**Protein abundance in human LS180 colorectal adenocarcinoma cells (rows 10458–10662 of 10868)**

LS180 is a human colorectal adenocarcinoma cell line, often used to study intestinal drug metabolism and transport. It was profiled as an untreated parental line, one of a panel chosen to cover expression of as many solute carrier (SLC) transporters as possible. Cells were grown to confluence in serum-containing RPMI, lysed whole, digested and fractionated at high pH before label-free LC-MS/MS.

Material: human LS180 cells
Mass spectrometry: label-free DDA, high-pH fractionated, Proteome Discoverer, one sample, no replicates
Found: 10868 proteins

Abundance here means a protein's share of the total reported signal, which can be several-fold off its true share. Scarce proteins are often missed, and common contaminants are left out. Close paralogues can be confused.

Rank	Gene name	Abundance (ppm)
10458	PCYT1B	0.12
10459	HSH2D	0.12
10460	TUBB8B	0.12
10461	DUSP5	0.12
10462	WIPF3	0.12
10463	CYP1A1	0.12
10464	ADAMTS12	0.12
10465	ICAM5	0.12
10466	MLIP	0.12
10467	THSD1	0.12
10468	SLC43A3	0.12
10469	FAM171A2	0.12
10470	FBF1	0.12
10471	THAP1	0.12
10472	ZNF529	0.12
10473	SANBR	0.12
10474	SLC7A8	0.12
10475	RRAGD	0.12
10476	DUSP19	0.12
10477	SLC22A3	0.12
10478	SFMBT2	0.12
10479	PRSS12	0.12
10480	KSR2	0.12
10481	ZNF543	0.12
10482	MUC12	0.12
10483	PPP1R3F	0.12
10484	TCF4	0.11
10485	RNF122	0.11
10486	CREB5	0.11
10487	ZNF568	0.11
10488	WT1	0.11
10489	NLRP1	0.11
10490	CSGALNACT1	0.11
10491	TCEAL9	0.11
10492	DCAF4L2	0.11
10493	UFSP1	0.11
10494	NPPB	0.11
10495	FMO1	0.11
10496	TLR1	0.11
10497	TMEM44	0.11
10498	ST6GALNAC2	0.11
10499	GBP4	0.11
10500	AVPI1	0.11
10501	NCKAP5	0.11
10502	MAP3K9	0.11
10503	STX11	0.11
10504	DCDC2	0.11
10505	SLC39A8	0.11
10506	OTUD1	0.11
10507	PHC1	0.11
10508	SPATA7	0.11
10509	BST2	0.11
10510	RILPL2	0.11
10511	ZNF484	0.11
10512	ARSJ	0.11
10513	ZNF774	0.11
10514	SRPX	0.11
10515	ZNF701	0.11
10516	AKAP5	0.11
10517	EGF	0.1
10518	BCL11A	0.1
10519	APOL1	0.1
10520	WNT10A	0.1
10521	KLHL29	0.1
10522	MKRN3	0.1
10523	BATF3	0.1
10524	ALPK2	0.1
10525	SLCO4C1	0.1
10526	USP45	0.1
10527	CD70	0.1
10528	ZNF440	0.1
10529	ZNF624	0.1
10530	ZNF595	0.1
10531	CYP24A1	0.1
10532	HOXD4	0.1
10533	ZNF410	0.1
10534	ZNF419	0.1
10535	EPHB1	0.1
10536	HSD3B1	0.099
10537	KANSL1L	0.099
10538	PHTF1	0.099
10539	TRIM8	0.099
10540	ZNF567	0.098
10541	ZNF615	0.098
10542	SUSD5	0.097
10543	PDE1B	0.097
10544	ZNF304	0.097
10545	PAX3	0.097
10546	BNC2	0.097
10547	CARD14	0.097
10548	HOXD3	0.096
10549	TRIML2	0.096
10550	B3GNT8	0.096
10551	PPDPF	0.095
10552	HAPSTR1	0.095
10553	FICD	0.095
10554	HOXD13	0.095
10555	ZBTB49	0.095
10556	PAPPA	0.094
10557	MGARP	0.094
10558	ZNF225	0.093
10559	PKIB	0.093
10560	MAGEA2	0.093
10561	ZNF570	0.092
10562	CYP19A1	0.092
10563	PRKCB	0.092
10564	GRIK2	0.092
10565	GAL	0.091
10566	BMAL2	0.091
10567	CAMTA2	0.091
10568	AGO4	0.09
10569	BRME1	0.09
10570	TMEM106A	0.09
10571	KLHL14	0.09
10572	LRP3	0.089
10573	ZSCAN12	0.089
10574	RALYL	0.088
10575	GINM1	0.088
10576	GDPD5	0.087
10577	CEBPD	0.086
10578	FOXP2	0.086
10579	F2RL1	0.086
10580	ZIK1	0.085
10581	MAB21L1	0.085
10582	BLOC1S6	0.085
10583	TIGD5	0.085
10584	SPOCK2	0.085
10585	XK	0.085
10586	CGAS	0.083
10587	BFAR	0.083
10588	SLC6A11	0.083
10589	CD22	0.083
10590	CHRNA5	0.083
10591	MIIP	0.082
10592	TMEM242	0.082
10593	MATN3	0.082
10594	RASSF2	0.082
10595	CASKIN1	0.082
10596	RNF139	0.081
10597	DBF4B	0.081
10598	HDAC11	0.081
10599	S1PR5	0.081
10600	FMO4	0.08
10601	ZNF688	0.08
10602	GPR161	0.08
10603	LYPD3	0.079
10604	CYP27C1	0.079
10605	FBXO31	0.079
10606	TLX3	0.078
10607	ZNF835	0.078
10608	L1TD1	0.078
10609	ADM	0.078
10610	SRRD	0.078
10611	RAD52	0.078
10612	ZNF350	0.078
10613	RCSD1	0.077
10614	ZNF750	0.077
10615	C1orf216	0.077
10616	LAMA2	0.076
10617	LINS1	0.076
10618	EXO5	0.076
10619	ZNF256	0.076
10620	C11orf96	0.075
10621	AUNIP	0.075
10622	ZNF749	0.075
10623	NPR3	0.075
10624	PI15	0.075
10625	GNAZ	0.074
10626	SNAI2	0.074
10627	FZD7	0.073
10628	CDKL5	0.073
10629	RGMB	0.073
10630	KIF26B	0.073
10631	DLX6	0.073
10632	MYT1	0.073
10633	ESRRB	0.072
10634	MIPOL1	0.071
10635	NEB	0.071
10636	ZNF354C	0.071
10637	CECR2	0.07
10638	FAXC	0.069
10639	MDM2	0.069
10640	NRROS	0.069
10641	CDNF	0.069
10642	RGS14	0.069
10643	HIPK3	0.067
10644	CHIC1	0.067
10645	ERVMER34-1	0.067
10646	DET1	0.067
10647	NR6A1	0.066
10648	ATG16L2	0.066
10649	ZNF101	0.066
10650	RBP2	0.066
10651	FGL1	0.065
10652	CEP70	0.065
10653	RGPD8	0.065
10654	DISC1	0.065
10655	TET1	0.065
10656	GUCY1A2	0.065
10657	NICN1	0.064
10658	SGSM2	0.064
10659	ARRDC2	0.064
10660	ST8SIA1	0.064
10661	TSPAN7	0.063
10662	TNFRSF19	0.063